Title: TIMM17B, Mitochondrial import inner membrane translocase subunit Tim17-B in Bos taurus

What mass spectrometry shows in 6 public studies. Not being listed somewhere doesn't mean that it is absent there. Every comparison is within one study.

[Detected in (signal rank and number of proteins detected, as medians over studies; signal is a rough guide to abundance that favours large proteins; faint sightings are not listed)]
sperm — no. 820 of 2000 (2 studies, 810 to 840)
blastocyst — no. 1200 of 2300 (1 study)
myoblasts — no. 2300 of 4800 (1 study)
kidney — no. 2700 of 5200 (1 study)

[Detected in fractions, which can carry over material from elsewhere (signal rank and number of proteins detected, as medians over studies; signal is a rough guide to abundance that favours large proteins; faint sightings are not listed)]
heart, mitochondria — no. 540 of 3500 (1 study)